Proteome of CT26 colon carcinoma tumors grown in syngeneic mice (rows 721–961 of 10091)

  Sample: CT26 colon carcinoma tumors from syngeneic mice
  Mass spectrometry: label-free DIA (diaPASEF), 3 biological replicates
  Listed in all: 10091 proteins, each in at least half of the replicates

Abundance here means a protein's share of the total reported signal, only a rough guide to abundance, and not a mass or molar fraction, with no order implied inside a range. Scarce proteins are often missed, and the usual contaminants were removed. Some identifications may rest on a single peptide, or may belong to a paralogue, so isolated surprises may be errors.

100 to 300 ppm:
  Abcf1, ATP-binding cassette sub-family F member 1
  Acot2, Acyl-coenzyme A thioesterase 2, mitochondrial
  Acot7, Cytosolic acyl coenzyme A thioester hydrolase
  Acp1, Low molecular weight phosphotyrosine protein phosphatase
  Acsl5, Long-chain-fatty-acid--CoA ligase 5
  Actr1a, Alpha-centractin
  Adipoq, Adiponectin
  Ahsa1, Activator of 90 kDa heat shock protein ATPase homolog 1
  Akr1a1, Aldo-keto reductase family 1 member A1
  Aldh3a2, Aldehyde dehydrogenase family 3 member A2
  Aldh9a1, 4-trimethylaminobutyraldehyde dehydrogenase
  Ap1b1, AP-1 complex subunit beta-1
  Ap2a1, AP-2 complex subunit alpha-1
  Ap2a2, AP-2 complex subunit alpha-2
  Ap2b1, AP-2 complex subunit beta
  Apool, MICOS complex subunit Mic27
  Arcn1, Coatomer subunit delta
  Arhgap1, Rho GTPase-activating protein 1
  Arpc3, Actin-related protein 2/3 complex subunit 3
  Arpc5l, Actin-related protein 2/3 complex subunit 5-like protein
  Atad3a, ATPase family AAA domain-containing protein 3A
  Atl3, Atlastin-3
  Atp5mj, ATP synthase F(0) complex subunit j, mitochondrial
  Atp6v1a, V-type proton ATPase catalytic subunit A
  Atp6v1b2, V-type proton ATPase subunit B, brain isoform
  B2m, Beta-2-microglobulin
  Blvrb, Flavin reductase (NADPH)
  Bub3, Mitotic checkpoint protein BUB3
  Cacybp, Calcyclin-binding protein
  Capns1, Calpain small subunit 1
  Caprin1, Caprin-1
  Cars1, Cysteine--tRNA ligase, cytoplasmic
  Cbx3, Chromobox protein homolog 3
  Cd14, Monocyte differentiation antigen CD14
  Cd47, Leukocyte surface antigen CD47
  Cdc42, Cell division control protein 42 homolog
  Cdk1, Cyclin-dependent kinase 1
  Ces1d, Carboxylesterase 1D
  Chmp4b, Charged multivesicular body protein 4b
  Cldn10, Claudin-10
  Colgalt1, Procollagen galactosyltransferase 1
  Copb2, Coatomer subunit beta'
  Coro1a, Coronin-1A
  Cox6a1, Cytochrome c oxidase subunit 6A1, mitochondrial
  Cpne3, Copine-3
  Cptp, Ceramide-1-phosphate transfer protein
  Cse1l, Exportin-2
  Ctbp1, C-terminal-binding protein 1
  Cyp20a1, Cytochrome P450 20A1
  Dab2, Disabled homolog 2
  Ddb1, DNA damage-binding protein 1
  Decr1, 2,4-dienoyl-CoA reductase [(3E)-enoyl-CoA-producing], mitochondrial
  Dhrs1, Dehydrogenase/reductase SDR family member 1
  Dnajb11, DnaJ homolog subfamily B member 11
  Dnm2, Dynamin-2
  Dpm1, Dolichol-phosphate mannosyltransferase subunit 1
  Ebp, 3-beta-hydroxysteroid-Delta(8),Delta(7)-isomerase
  Ehd1, EH domain-containing protein 1
  Eif2s3y, Eukaryotic translation initiation factor 2 subunit 3, Y-linked
  Eif3a, Eukaryotic translation initiation factor 3 subunit A
  Eif3b, Eukaryotic translation initiation factor 3 subunit B
  Eif3e, Eukaryotic translation initiation factor 3 subunit E
  Eif3f, Eukaryotic translation initiation factor 3 subunit F
  Eif3h, Eukaryotic translation initiation factor 3 subunit H
  Eif4a3, Eukaryotic initiation factor 4A-III
  Eif4e, Eukaryotic translation initiation factor 4E
  Elavl2, ELAV-like protein 2
  Eloc, Elongin-C
  Emd, Emerin
  Eral1, GTPase Era, mitochondrial
  Ergic1, Endoplasmic reticulum-Golgi intermediate compartment protein 1
  Erlin1, Erlin-1
  Erlin2, Erlin-2
  Esyt2, Extended synaptotagmin-2
  Ewsr1, RNA-binding protein EWS
  Fabp4, Fatty acid-binding protein, adipocyte
  Faf2, FAS-associated factor 2
  Fam162a, Protein FAM162A
  Farsb, Phenylalanine--tRNA ligase beta subunit
  Fasn, Fatty acid synthase
  Fdps, Farnesyl pyrophosphate synthase
  Fga, Fibrinogen alpha chain
  Fgb, Fibrinogen beta chain
  Fkbp11, Peptidyl-prolyl cis-trans isomerase FKBP11
  Fkbp5, Peptidyl-prolyl cis-trans isomerase FKBP5
  G3bp1, Ras GTPase-activating protein-binding protein 1
  Gatm, Glycine amidinotransferase, mitochondrial
  Gc, Vitamin D-binding protein
  Gcn1, Stalled ribosome sensor GCN1
  Gmps, GMP synthase [glutamine-hydrolyzing]
  Gnai3, Guanine nucleotide-binding protein G(i) subunit alpha-3
  Gnas, Guanine nucleotide-binding protein G(s) subunit alpha isoforms short
  Gpd2, Glycerol-3-phosphate dehydrogenase, mitochondrial
  Gzmf, Granzyme F
  H2-L, H-2 class I histocompatibility antigen, L-D alpha chain
  Hdlbp, Vigilin
  Hibadh, 3-hydroxyisobutyrate dehydrogenase, mitochondrial
  Hpca, Neuron-specific calcium-binding protein hippocalcin
  Hprt1, Hypoxanthine-guanine phosphoribosyltransferase
  Hsd17b11, Estradiol 17-beta-dehydrogenase 11
  Hsph1, Heat shock protein 105 kDa
  Iars2, Isoleucine--tRNA ligase, mitochondrial
  Idh1, Isocitrate dehydrogenase [NADP] cytoplasmic
  Ifi204, Interferon-activable protein 204
  Itga6, Integrin alpha-6
  Khdrbs1, KH domain-containing, RNA-binding, signal transduction-associated protein 1
  Kit, Mast/stem cell growth factor receptor Kit
  Lamb1, Laminin subunit beta-1
  Lamc1, Laminin subunit gamma-1
  Lasp1, LIM and SH3 domain protein 1
  Lclat1, Lysocardiolipin acyltransferase 1
  Lmf2, Lipase maturation factor 2
  Lsm3, U6 snRNA-associated Sm-like protein LSm3
  Macroh2a1, Core histone macro-H2A.1
  Man2a1, Alpha-mannosidase 2
  Mbnl1, Muscleblind-like protein 1
  Mcm4, DNA replication licensing factor MCM4
  Mcm6, DNA replication licensing factor MCM6
  Metap2, Methionine aminopeptidase 2
  Mfsd10, Major facilitator superfamily domain-containing protein 10
  Mgst3, Glutathione S-transferase 3, mitochondrial
  Mrpl12, Large ribosomal subunit protein bL12m
  Msn, Moesin
  Mtpn, Myotrophin
  Mtx1, Metaxin-1
  Mug1, Murinoglobulin-1
  Myg1, MYG1 exonuclease
  Nans, N-acetylneuraminate-9-phosphate synthase
  Naxe, NAD(P)H-hydrate epimerase
  Ncstn, Nicastrin
  Ndufa10, NADH dehydrogenase [ubiquinone] 1 alpha subcomplex subunit 10, mitochondrial
  Ndufa4, Cytochrome c oxidase subunit NDUFA4
  Ndufa8, NADH dehydrogenase [ubiquinone] 1 alpha subcomplex subunit 8
  Ndufs8, NADH dehydrogenase [ubiquinone] iron-sulfur protein 8, mitochondrial
  Niban2, Protein Niban 2
  Nomo1, BOS complex subunit NOMO1
  Nptn, Neuroplastin
  Nsfl1c, NSFL1 cofactor p47
  Nsun2, RNA cytosine C(5)-methyltransferase NSUN2
  Nup93, Nuclear pore complex protein Nup93
  Ogdh, 2-oxoglutarate dehydrogenase complex component E1
  Ola1, Obg-like ATPase 1
  Pafah1b1, Platelet-activating factor acetylhydrolase IB subunit beta
  Pdcd6, Programmed cell death protein 6
  Pfkl, ATP-dependent 6-phosphofructokinase, liver type
  Pitrm1, Presequence protease, mitochondrial
  Plac8, Placenta-specific gene 8 protein
  Plod3, Multifunctional procollagen lysine hydroxylase and glycosyltransferase LH3
  Pmpca, Mitochondrial-processing peptidase subunit alpha
  Ppic, Peptidyl-prolyl cis-trans isomerase C
  Ppp1ca, Serine/threonine-protein phosphatase PP1-alpha catalytic subunit
  Prc1, Protein regulator of cytokinesis 1
  Prep, Prolyl endopeptidase
  Psmc1, 26S proteasome regulatory subunit 4
  Psmc2, 26S proteasome regulatory subunit 7
  Psmc6, 26S proteasome regulatory subunit 10B
  Psmd13, 26S proteasome non-ATPase regulatory subunit 13
  Psmd5, 26S proteasome non-ATPase regulatory subunit 5
  Psmd7, 26S proteasome non-ATPase regulatory subunit 7
  Ptdss2, Phosphatidylserine synthase 2
  Ptprc, Receptor-type tyrosine-protein phosphatase C
  Puf60, Poly(U)-binding-splicing factor PUF60
  Pycr2, Pyrroline-5-carboxylate reductase 2
  Qars1, Glutamine--tRNA ligase
  Rab21, Ras-related protein Rab-21
  Rab22a, Ras-related protein Rab-22A
  Rad23b, UV excision repair protein RAD23 homolog B
  Raly, RNA-binding protein Raly
  Rer1, Protein RER1
  Rhog, Rho-related GTP-binding protein RhoG
  Rpl21, Large ribosomal subunit protein eL21
  Rpl29, Large ribosomal subunit protein eL29
  Rpl36a, Large ribosomal subunit protein eL42
  Rpl9, Large ribosomal subunit protein uL6
  Rps15, Small ribosomal subunit protein uS19
  Rps27l, Small ribosomal subunit protein eS27-like
  Rsl1d1, Ribosomal L1 domain-containing protein 1
  S100a13, Protein S100-A13
  Sar1b, Small COPII coat GTPase SAR1B
  Sec13, Protein SEC13 homolog
  Sec31a, Protein transport protein Sec31A
  Sec61g, Protein transport protein Sec61 subunit gamma
  Sec63, Translocation protein SEC63 homolog
  Selenoi, Ethanolaminephosphotransferase 1
  Septin1, Septin-1
  Septin11, Septin-11
  Septin9, Septin-9
  Serbp1, SERPINE1 mRNA-binding protein 1
  Serpina3n, Serine protease inhibitor A3N
  Sh3bgrl, Adapter Sh3bgrl
  Skp1, S-phase kinase-associated protein 1
  Slc25a12, Electrogenic aspartate/glutamate antiporter SLC25A12, mitochondrial
  Slc29a1, Equilibrative nucleoside transporter 1
  Slc30a4, Probable proton-coupled zinc antiporter SLC30A4
  Smarca1, SWI/SNF-related matrix-associated actin-dependent regulator of chromatin subfamily A member 1
  Smarca5, SWI/SNF-related matrix-associated actin-dependent regulator of chromatin subfamily A member 5
  Snx2, Sorting nexin-2
  Snx5, Sorting nexin-5
  Snx9, Sorting nexin-9
  Spcs3, Signal peptidase complex subunit 3
  Spr, Sepiapterin reductase
  Sptbn1, Spectrin beta chain, non-erythrocytic 1
  Srrt, Serrate RNA effector molecule homolog
  Ssr3, Translocon-associated protein subunit gamma
  St13, Hsc70-interacting protein
  Strap, Serine-threonine kinase receptor-associated protein
  Sucla2, Succinate--CoA ligase [ADP-forming] subunit beta, mitochondrial
  Suclg2, Succinate--CoA ligase [GDP-forming] subunit beta, mitochondrial
  Suox, Sulfite oxidase, mitochondrial
  Syngr2, Synaptogyrin-2
  Taldo1, Transaldolase
  Tap1, Antigen peptide transporter 1
  Tars3, Threonine--tRNA ligase 2, cytoplasmic
  Tent4b, Terminal nucleotidyltransferase 4B
  Tgm2, Protein-glutamine gamma-glutamyltransferase 2
  Thrap3, Thyroid hormone receptor-associated protein 3
  Timm50, Mitochondrial import inner membrane translocase subunit TIM50
  Tm4sf1, Transmembrane 4 L6 family member 1
  Tm9sf2, Transmembrane 9 superfamily member 2
  Tm9sf3, Transmembrane 9 superfamily member 3
  Tm9sf4, Transmembrane 9 superfamily member 4
  Tmed2, Transmembrane emp24 domain-containing protein 2
  Tmem14c, Transmembrane protein 14C
  Tmod3, Tropomodulin-3
  Tnpo1, Transportin-1
  Tomm70, Mitochondrial import receptor subunit TOM70
  Top1, DNA topoisomerase 1
  Tor1aip1, Torsin-1A-interacting protein 1
  Tpp2, Tripeptidyl-peptidase 2
  Tpr, Nucleoprotein TPR
  Tuba1c, Tubulin alpha-1C chain
  Uap1l1, UDP-N-acetylhexosamine pyrophosphorylase-like protein 1
  Uba2, SUMO-activating enzyme subunit 2
  Ube2k, Ubiquitin-conjugating enzyme E2 K
  Uqcr10, Cytochrome b-c1 complex subunit 9
  Uqcrh, Cytochrome b-c1 complex subunit 6, mitochondrial
  Usp5, Ubiquitin carboxyl-terminal hydrolase 5
  Vav1, Proto-oncogene vav
  Vma21, Vacuolar ATPase assembly integral membrane protein Vma21
  Vps29, Vacuolar protein sorting-associated protein 29
  Vps35, Vacuolar protein sorting-associated protein 35